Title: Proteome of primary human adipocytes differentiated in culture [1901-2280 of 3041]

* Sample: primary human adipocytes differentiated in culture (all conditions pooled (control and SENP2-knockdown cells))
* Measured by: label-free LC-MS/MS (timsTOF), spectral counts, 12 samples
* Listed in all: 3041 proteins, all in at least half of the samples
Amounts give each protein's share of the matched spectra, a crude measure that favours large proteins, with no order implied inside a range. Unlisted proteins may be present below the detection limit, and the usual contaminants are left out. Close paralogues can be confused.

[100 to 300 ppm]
* AARS2, Alanine--tRNA ligase, mitochondrial
* ABCB7, Iron-sulfur clusters transporter ABCB7, mitochondrial
* ABRAXAS2, BRISC complex subunit Abraxas 2
* ACOT8, Acyl-coenzyme A thioesterase 8
* AKT2, RAC-beta serine/threonine-protein kinase
* ALG1, Chitobiosyldiphosphodolichol beta-mannosyltransferase
* ANGPTL2, Angiopoietin-related protein 2
* AP3S1, AP-3 complex subunit sigma-1
* APBB1IP, Amyloid beta A4 precursor protein-binding family B member 1-interacting protein
* ARFGAP2, ADP-ribosylation factor GTPase-activating protein 2
* ARHGEF7, Rho guanine nucleotide exchange factor 7
* ARL2, ADP-ribosylation factor-like protein 2
* ASL, Argininosuccinate lyase
* ATXN2, Ataxin-2
* BAG2, BAG family molecular chaperone regulator 2
* BAG3, BAG family molecular chaperone regulator 3
* BST1, ADP-ribosyl cyclase/cyclic ADP-ribose hydrolase 2
* BZW2, eIF5-mimic protein 1
* CALM1, Calmodulin-1
* CAVIN3, Caveolae-associated protein 3
* CDC42EP4, Cdc42 effector protein 4
* CHMP4B, Charged multivesicular body protein 4b
* CHORDC1, Cysteine and histidine-rich domain-containing protein 1
* CLCC1, Chloride channel CLIC-like protein 1
* CLU, Clusterin
* CPM, Carboxypeptidase M
* CSPG4, Chondroitin sulfate proteoglycan 4
* D2HGDH, D-2-hydroxyglutarate dehydrogenase, mitochondrial
* DDI2, Protein DDI1 homolog 2
* DDRGK1, DDRGK domain-containing protein 1
* DFFA, DNA fragmentation factor subunit alpha
* DHPS, Deoxyhypusine synthase
* DHX29, ATP-dependent RNA helicase DHX29
* ELAC2, Zinc phosphodiesterase ELAC protein 2
* ELMOD2, ELMO domain-containing protein 2
* EMC2, ER membrane protein complex subunit 2
* EMC7, Endoplasmic reticulum membrane protein complex subunit 7
* EML2, Echinoderm microtubule-associated protein-like 2
* EXOC5, Exocyst complex component 5
* F3, Tissue factor
* FKBP14, Peptidyl-prolyl cis-trans isomerase FKBP14
* GCAT, 2-amino-3-ketobutyrate coenzyme A ligase, mitochondrial
* GGT5, Glutathione hydrolase 5 proenzyme
* GIGYF2, GRB10-interacting GYF protein 2
* GJA1, Gap junction alpha-1 protein
* GOLGA2, Golgin subfamily A member 2
* GPC1, Glypican-1
* GSK3B, Glycogen synthase kinase-3 beta
* GYG2, Glycogenin-2
* H1-0, Histone H1.0
* HACD2, Very-long-chain (3R)-3-hydroxyacyl-CoA dehydratase 2
* HAGH, Hydroxyacylglutathione hydrolase, mitochondrial
* HIGD1A, HIG1 domain family member 1A, mitochondrial
* HYI, Putative hydroxypyruvate isomerase
* KLC1, Kinesin light chain 1
* LPAR1, Lysophosphatidic acid receptor 1
* LUC7L2, Putative RNA-binding protein Luc7-like 2
* MAP2K3, Dual specificity mitogen-activated protein kinase kinase 3
* MARS2, Methionine--tRNA ligase, mitochondrial
* MEMO1, Protein MEMO1
* MMAA, Methylmalonic aciduria type A protein, mitochondrial
* MOCS1, Molybdenum cofactor biosynthesis protein 1
* MPDU1, Mannose-P-dolichol utilization defect 1 protein
* MPP1, 55 kDa erythrocyte membrane protein
* MRAS, Ras-related protein M-Ras
* MRPL43, Large ribosomal subunit protein mL43
* MRPL46, Large ribosomal subunit protein mL46
* MRPL47, Large ribosomal subunit protein uL29m
* MRPL49, Large ribosomal subunit protein mL49
* MRPL58, Large ribosomal subunit protein mL62
* MT2A, Metallothionein-2
* NDUFAB1, Acyl carrier protein, mitochondrial
* NDUFB3, NADH dehydrogenase [ubiquinone] 1 beta subcomplex subunit 3
* NDUFB5, NADH dehydrogenase [ubiquinone] 1 beta subcomplex subunit 5, mitochondrial
* NHLRC2, NHL repeat-containing protein 2
* NIPSNAP1, Protein NipSnap homolog 1
* NMNAT1, Nicotinamide/nicotinic acid mononucleotide adenylyltransferase 1
* NRAS, GTPase NRas
* NT5C, 5'(3')-deoxyribonucleotidase, cytosolic type
* NTPCR, Cancer-related nucleoside-triphosphatase
* NUDC, Nuclear migration protein nudC
* NUDT16, U8 snoRNA-decapping enzyme
* NUP93, Nuclear pore complex protein Nup93
* OS9, Protein OS-9
* OSGEP, tRNA N6-adenosine threonylcarbamoyltransferase
* PAPSS2, Bifunctional 3'-phosphoadenosine 5'-phosphosulfate synthase 2
* PCYT1A, Choline-phosphate cytidylyltransferase A
* PDCD10, Programmed cell death protein 10
* PDCD4, Programmed cell death protein 4
* PDF, Peptide deformylase, mitochondrial
* PEG10, Retrotransposon-derived protein PEG10
* PEX14, Peroxisomal membrane protein PEX14
* PI4KA, Phosphatidylinositol 4-kinase alpha
* PIK3C3, Phosphatidylinositol 3-kinase catalytic subunit type 3
* PLIN5, Perilipin-5
* PLPP1, Phospholipid phosphatase 1
* PLXNB2, Plexin-B2
* PML, Protein PML
* PNPLA6, Patatin-like phospholipase domain-containing protein 6
* POGLUT1, Protein O-glucosyltransferase 1
* RAB3GAP2, Rab3 GTPase-activating protein non-catalytic subunit
* RABGAP1, Rab GTPase-activating protein 1
* RANBP2, E3 SUMO-protein ligase RanBP2
* RARS2, Probable arginine--tRNA ligase, mitochondrial
* RBM39, RNA-binding protein 39
* RBPMS, RNA-binding protein with multiple splicing
* REXO2, Oligoribonuclease, mitochondrial
* RHOT2, Mitochondrial Rho GTPase 2
* RPL37A, Large ribosomal subunit protein eL43
* SCRN2, Secernin-2
* SDHC, Succinate dehydrogenase cytochrome b560 subunit, mitochondrial
* SEPHS1, Selenide, water dikinase 1
* SHC1, SHC-transforming protein 1
* SLC16A7, Monocarboxylate transporter 2
* SLC39A7, Zinc transporter SLC39A7
* SNRPG, Small nuclear ribonucleoprotein G
* SNU13, NHP2-like protein 1
* SORD, Sorbitol dehydrogenase
* SPNS1, Protein spinster homolog 1
* SRI, Sorcin
* SRSF2, Serine/arginine-rich splicing factor 2
* SRSF7, Serine/arginine-rich splicing factor 7
* SUOX, Sulfite oxidase, mitochondrial
* SURF1, Surfeit locus protein 1
* TCIRG1, V-type proton ATPase 116 kDa subunit a 3
* TEX264, Testis-expressed protein 264
* TIPRL, TIP41-like protein
* TMED5, Transmembrane emp24 domain-containing protein 5
* TMEM11, Transmembrane protein 11, mitochondrial
* TMEM245, Transmembrane protein 245
* TRAPPC3, Trafficking protein particle complex subunit 3
* UBA2, SUMO-activating enzyme subunit 2
* UBE2I, SUMO-conjugating enzyme UBC9
* UBE3C, Ubiquitin-protein ligase E3C
* UFSP2, Ufm1-specific protease 2
* VPS25, Vacuolar protein-sorting-associated protein 25
* WDR3, WD repeat-containing protein 3
* WDR36, WD repeat-containing protein 36
* YES1, Tyrosine-protein kinase Yes
* YKT6, Synaptobrevin homolog YKT6
* ZZEF1, Zinc finger ZZ-type and EF-hand domain-containing protein 1

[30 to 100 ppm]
* ABCD1, ATP-binding cassette sub-family D member 1
* ACOT7, Cytosolic acyl coenzyme A thioester hydrolase
* ADRM1, Proteasomal ubiquitin receptor ADRM1
* AGPAT1, 1-acyl-sn-glycerol-3-phosphate acyltransferase alpha
* ALDH1A1, Aldehyde dehydrogenase 1A1
* ANP32B, Acidic leucine-rich nuclear phosphoprotein 32 family member B
* AP1S1, AP-1 complex subunit sigma-1A
* APOO, MICOS complex subunit MIC26
* ARFGEF2, Brefeldin A-inhibited guanine nucleotide-exchange protein 2
* ARG2, Arginase-2, mitochondrial
* ARHGAP17, Rho GTPase-activating protein 17
* ARMC10, Armadillo repeat-containing protein 10
* ARMCX3, Armadillo repeat-containing X-linked protein 3
* ARPP19, cAMP-regulated phosphoprotein 19
* ASMTL, Probable bifunctional dTTP/UTP pyrophosphatase/methyltransferase protein
* ATP5F1D, ATP synthase F(1) complex subunit delta, mitochondrial
* BNIP1, Vesicle transport protein SEC20
* C19orf12, Protein C19orf12
* C19orf25, UPF0449 protein C19orf25
* CASK, Peripheral plasma membrane protein CASK
* CD9, CD9 antigen
* CDC5L, Cell division cycle 5-like protein
* CDKN2C, Cyclin-dependent kinase 4 inhibitor C
* CHCHD2, Coiled-coil-helix-coiled-coil-helix domain-containing protein 2
* CHMP6, Charged multivesicular body protein 6
* CLINT1, Clathrin interactor 1
* CLPTM1L, Lipid scramblase CLPTM1L
* CNOT1, CCR4-NOT transcription complex subunit 1
* CNRIP1, CB1 cannabinoid receptor-interacting protein 1
* COG3, Conserved oligomeric Golgi complex subunit 3
* COX7A2, Cytochrome c oxidase subunit 7A2, mitochondrial
* COX7A2L, Cytochrome c oxidase subunit 7A2-like, mitochondrial
* CPT1A, Carnitine O-palmitoyltransferase 1, liver isoform
* CRKL, Crk-like protein
* CSK, Tyrosine-protein kinase CSK
* CSNK2A1, Casein kinase II subunit alpha
* CTNNBL1, Beta-catenin-like protein 1
* CTNND1, Catenin delta-1
* CYP20A1, Cytochrome P450 20A1
* DCAKD, Dephospho-CoA kinase domain-containing protein
* DCTN4, Dynactin subunit 4
* DCTN6, Dynactin subunit 6
* DCUN1D1, DCN1-like protein 1
* DDX46, Probable ATP-dependent RNA helicase DDX46
* DECR2, Peroxisomal 2,4-dienoyl-CoA reductase [(3E)-enoyl-CoA-producing]
* DGLUCY, D-glutamate cyclase, mitochondrial
* DIP2B, Disco-interacting protein 2 homolog B
* DIS3, Exosome complex exonuclease RRP44
* DPYSL3, Dihydropyrimidinase-related protein 3
* ECSIT, Evolutionarily conserved signaling intermediate in Toll pathway, mitochondrial
* EEFSEC, Selenocysteine-specific elongation factor
* ELOVL1, Very long chain fatty acid elongase 1
* EMC4, ER membrane protein complex subunit 4
* ENDOD1, Endonuclease domain-containing 1 protein
* ENDOG, Endonuclease G, mitochondrial
* ENG, Endoglin
* EPS8, Epidermal growth factor receptor kinase substrate 8
* F8A1, 40-kDa huntingtin-associated protein
* FAM120C, Constitutive coactivator of PPAR-gamma-like protein 2
* FAM98A, Protein FAM98A
* FHIP2A, FHF complex subunit HOOK interacting protein 2A
* FHOD1, FH1/FH2 domain-containing protein 1
* FKBP11, Peptidyl-prolyl cis-trans isomerase FKBP11
* FLII, Protein flightless-1 homolog
* FN3KRP, Ketosamine-3-kinase
* FTL, Ferritin light chain
* FTSJ3, pre-rRNA 2'-O-ribose RNA methyltransferase FTSJ3
* FUBP3, Far upstream element-binding protein 3
* GALK1, Galactokinase
* GAMT, Guanidinoacetate N-methyltransferase
* GBP1, Guanylate-binding protein 1
* GCSH, Glycine cleavage system H protein, mitochondrial
* GLYCTK, Glycerate kinase
* GNA13, Guanine nucleotide-binding protein subunit alpha-13
* GNAI1, Guanine nucleotide-binding protein G(i) subunit alpha-1
* GOLGA4, Golgin subfamily A member 4
* GPR89A, Golgi pH regulator A
* GTF2I, General transcription factor II-I
* GTPBP4, GTP-binding protein 4
* H2BC20P, Putative histone H2B type 2-C
* HDDC2, 5'-deoxynucleotidase HDDC2
* HDGF, Hepatoma-derived growth factor
* HERC4, Probable E3 ubiquitin-protein ligase HERC4
* HIGD2A, HIG1 domain family member 2A, mitochondrial
* HLA-C, HLA class I histocompatibility antigen, C alpha chain
* HOOK3, Protein Hook homolog 3
* HYPK, Huntingtin-interacting protein K
* IAH1, Isoamyl acetate-hydrolyzing esterase 1 homolog
* IRS2, Insulin receptor substrate 2
* ITM2B, Integral membrane protein 2B
* KHDRBS1, KH domain-containing, RNA-binding, signal transduction-associated protein 1
* KLC4, Kinesin light chain 4
* KLHDC8B, Kelch domain-containing protein 8B
* L3HYPDH, Trans-3-hydroxy-L-proline dehydratase
* LAMTOR4, Ragulator complex protein LAMTOR4
* LBR, Delta(14)-sterol reductase LBR
* LDAH, Lipid droplet-associated hydrolase
* LETMD1, LETM1 domain-containing protein 1
* LHPP, Phospholysine phosphohistidine inorganic pyrophosphate phosphatase
* LRRN4CL, LRRN4 C-terminal-like protein
* LSM12, Protein LSM12
* LSM3, U6 snRNA-associated Sm-like protein LSm3
* LSM4, U6 snRNA-associated Sm-like protein LSm4
* MACF1, Microtubule-actin cross-linking factor 1, isoforms 1/2/3/4/5
* MAP2K2, Dual specificity mitogen-activated protein kinase kinase 2
* MAP4K4, Mitogen-activated protein kinase kinase kinase kinase 4
* MAPK3, Mitogen-activated protein kinase 3
* MECR, Enoyl-[acyl-carrier-protein] reductase, mitochondrial
* MELTF, Melanotransferrin
* MESD, LRP chaperone MESD
* MICU2, Calcium uptake protein 2, mitochondrial
* MMGT1, ER membrane protein complex subunit 5
* MRPL17, Large ribosomal subunit protein bL17m
* MRPL24, Large ribosomal subunit protein uL24m
* MRPL32, Large ribosomal subunit protein bL32m
* MRPL41, Large ribosomal subunit protein mL41
* MRPL51, Large ribosomal subunit protein mL51
* MRPL53, Large ribosomal subunit protein mL53
* MRPS10, Small ribosomal subunit protein uS10m
* MRPS11, Small ribosomal subunit protein uS11m
* MRPS16, Small ribosomal subunit protein bS16m
* MRPS2, Small ribosomal subunit protein uS2m
* MYADM, Myeloid-associated differentiation marker
* NARS2, Asparaginyl-tRNA synthetase
* NCBP1, Nuclear cap-binding protein subunit 1
* NDUFA4, Cytochrome c oxidase subunit NDUFA4
* NDUFAF2, NADH dehydrogenase [ubiquinone] 1 alpha subcomplex assembly factor 2
* NDUFB11, NADH dehydrogenase [ubiquinone] 1 beta subcomplex subunit 11, mitochondrial
* NDUFB8, NADH dehydrogenase [ubiquinone] 1 beta subcomplex subunit 8, mitochondrial
* NDUFS4, NADH dehydrogenase [ubiquinone] iron-sulfur protein 4, mitochondrial
* NIFK, MKI67 FHA domain-interacting nucleolar phosphoprotein
* NOL3, Nucleolar protein 3
* NPEPL1, Probable aminopeptidase NPEPL1
* NPR1, Atrial natriuretic peptide receptor 1
* NRBP1, Nuclear receptor-binding protein
* NUDCD2, NudC domain-containing protein 2
* OGT, UDP-N-acetylglucosamine--peptide N-acetylglucosaminyltransferase 110 kDa subunit
* OPTN, Optineurin
* ORMDL1, ORM1-like protein 1
* PAAF1, Proteasomal ATPase-associated factor 1
* PDAP1, 28 kDa heat- and acid-stable phosphoprotein
* PDLIM7, PDZ and LIM domain protein 7
* PELP1, Proline-, glutamic acid- and leucine-rich protein 1
* PEX11B, Peroxisomal membrane protein 11B
* PEX19, Peroxisomal biogenesis factor 19
* PFDN1, Prefoldin subunit 1
* PHF5A, PHD finger-like domain-containing protein 5A
* PIP4K2A, Phosphatidylinositol 5-phosphate 4-kinase type-2 alpha
* PKN2, Serine/threonine-protein kinase N2
* PLCD1, 1-phosphatidylinositol 4,5-bisphosphate phosphodiesterase delta-1
* PLPP3, Phospholipid phosphatase 3
* PLXND1, Plexin-D1
* POLR2H, DNA-directed RNA polymerases I, II, and III subunit RPABC3
* PPIL1, Peptidyl-prolyl cis-trans isomerase-like 1
* PPOX, Protoporphyrinogen oxidase
* PPP6C, Serine/threonine-protein phosphatase 6 catalytic subunit
* PRKAG1, 5'-AMP-activated protein kinase subunit gamma-1
* PRPF19, Pre-mRNA-processing factor 19
* PTRHD1, Putative peptidyl-tRNA hydrolase PTRHD1
* PUF60, Poly(U)-binding-splicing factor PUF60
* PYCR3, Pyrroline-5-carboxylate reductase 3
* RAB2B, Ras-related protein Rab-2B
* RAB4A, Ras-related protein Rab-4A
* RABAC1, Prenylated Rab acceptor protein 1
* RABGGTA, Geranylgeranyl transferase type-2 subunit alpha
* RAD23A, UV excision repair protein RAD23 homolog A
* RBMX, RNA-binding motif protein, X chromosome
* RBX1, E3 ubiquitin-protein ligase RBX1
* RER1, Protein RER1
* RETREG3, Reticulophagy regulator 3
* RHOT1, Mitochondrial Rho GTPase 1
* RPE, Ribulose-phosphate 3-epimerase
* RPL35A, Large ribosomal subunit protein eL33
* RPL39, Large ribosomal subunit protein eL39
* RPS27L, Ribosomal protein eS27-like
* RRAS2, Ras-related protein R-Ras2
* SEC61B, Protein transport protein Sec61 subunit beta
* SH3PXD2B, SH3 and PX domain-containing protein 2B
* SIL1, Nucleotide exchange factor SIL1
* SIRT5, NAD-dependent protein deacylase sirtuin-5, mitochondrial
* SLC16A1, Monocarboxylate transporter 1
* SLC25A51, Mitochondrial nicotinamide adenine dinucleotide transporter SLC25A51
* SLC30A7, Zinc transporter 7
* SLC7A6, Y+L amino acid transporter 2
* SNRPA1, U2 small nuclear ribonucleoprotein A'
* SNRPF, Small nuclear ribonucleoprotein F
* SNX27, Sorting nexin-27
* SPCS1, Signal peptidase complex subunit 1
* SPCS3, Signal peptidase complex subunit 3
* SPG7, Mitochondrial inner membrane m-AAA protease component paraplegin
* SRP9, Signal recognition particle 9 kDa protein
* SRR, Serine racemase
* SRRM2, Serine/arginine repetitive matrix protein 2
* STRN3, Striatin-3
* STUB1, E3 ubiquitin-protein ligase CHIP
* STX18, Syntaxin-18
* STX8, Syntaxin-8
* STXBP3, Syntaxin-binding protein 3
* SYNE3, Nesprin-3
* SYPL1, Synaptophysin-like protein 1
* SYVN1, E3 ubiquitin-protein ligase synoviolin
* TAMM41, Phosphatidate cytidylyltransferase, mitochondrial
* TARS2, Threonine--tRNA ligase, mitochondrial
* TATDN1, Deoxyribonuclease TATDN1
* TAX1BP3, Tax1-binding protein 3
* TBC1D24, TBC1 domain family member 24
* TBCE, Tubulin-specific chaperone E
* TBL2, Transducin beta-like protein 2
* TIMMDC1, Complex I assembly factor TIMMDC1, mitochondrial
* TM9SF3, Transmembrane 9 superfamily member 3
* TM9SF4, Transmembrane 9 superfamily member 4
* TMBIM1, Protein lifeguard 3
* TMCO1, Calcium load-activated calcium channel
* TMED4, Transmembrane emp24 domain-containing protein 4
* TMEM165, Putative divalent cation/proton antiporter TMEM165
* TMEM205, Transmembrane protein 205
* TMEM70, Transmembrane protein 70, mitochondrial
* TNPO3, Transportin-3
* TPM2, Tropomyosin beta chain
* TRA2A, Transformer-2 protein homolog alpha
* TSPAN14, Tetraspanin-14
* TUBB2B, Tubulin beta-2B chain
* TUBGCP2, Gamma-tubulin complex component 2
* TXN2, Thioredoxin, mitochondrial
* TXNDC12, Thioredoxin domain-containing protein 12
* TXNL1, Thioredoxin-like protein 1
* TYMP, Thymidine phosphorylase
* UBA5, Ubiquitin-like modifier-activating enzyme 5
* UBE2D3, Ubiquitin-conjugating enzyme E2 D3
* UBE2H, Ubiquitin-conjugating enzyme E2 H
* UBE4A, Ubiquitin conjugation factor E4 A
* UBQLN2, Ubiquilin-2
* VASP, Vasodilator-stimulated phosphoprotein
* VPS16, Vacuolar protein sorting-associated protein 16 homolog
* VPS26C, Vacuolar protein sorting-associated protein 26C
* VPS35L, VPS35 endosomal protein-sorting factor-like
* YBX3, Y-box-binding protein 3
* ZC3H15, Zinc finger CCCH domain-containing protein 15
* ZC3HAV1, Zinc finger CCCH-type antiviral protein 1